**hip1 Protein hir1 in Schizosaccharomyces pombe [P87314]**

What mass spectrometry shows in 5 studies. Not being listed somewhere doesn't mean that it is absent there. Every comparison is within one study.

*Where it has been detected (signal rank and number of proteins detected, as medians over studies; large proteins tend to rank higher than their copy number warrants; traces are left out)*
cultured cells — no. 1100 of 3000 (2 studies, 1000 to 1100)

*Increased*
phosphate-free medium for 24 h vs before starvation, in Schizosaccharomyces pombe whole-cell lysates: 1.5x

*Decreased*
phosphate starvation for 12 h vs phosphate-replete medium, in culture medium of Schizosaccharomyces pombe cells grown in defined synthetic medium for 12 h: 2x (n=3)

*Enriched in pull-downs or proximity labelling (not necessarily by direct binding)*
GFP-CENP-A (Cnp1) pull-down vs untagged control, in anti-GFP pull-downs of MNase-solubilized chromatin from fission yeast cells: 36x (n=4)
Hap2-GFP pull-down vs untagged control, in anti-GFP pull-downs from fission yeast cells: quantified only in Hap2-GFP bait (n=3)
Ino80-3HA pull-down vs untagged control, in anti-HA pull-downs from fission yeast cells: quantified only in Ino80-HA bait (n=3)